protein kinase C (PKN2), Equus caballus

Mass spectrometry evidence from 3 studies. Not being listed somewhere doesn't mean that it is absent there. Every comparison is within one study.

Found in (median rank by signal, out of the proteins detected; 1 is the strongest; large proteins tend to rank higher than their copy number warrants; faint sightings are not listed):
articular cartilage — no. 1700 of 3000 (1 study)
deep digital flexor tendon — no. 2300 of 3900 (1 study)
superficial digital flexor tendon — no. 2500 of 4600 (1 study)
common digital extensor tendon — no. 2600 of 3800 (1 study)
right atrium — no. 3300 of 4800 (1 study)